Title: LDLRAP1 – Low density lipoprotein receptor adaptor protein 1 in Sus scrofa

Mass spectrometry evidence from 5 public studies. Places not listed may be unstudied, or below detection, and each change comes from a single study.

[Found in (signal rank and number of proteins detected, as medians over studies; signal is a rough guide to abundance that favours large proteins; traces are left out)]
peripheral blood mononuclear cells; no. 1900 of 2800 (1 study)
granulosa cells; no. 2800 of 4300 (1 study)
pancreas; no. 3700 of 6900 (1 study)
pancreatic ductal organoids; no. 4500 of 8300 (1 study)
lung; no. 3900 of 6100 (1 study)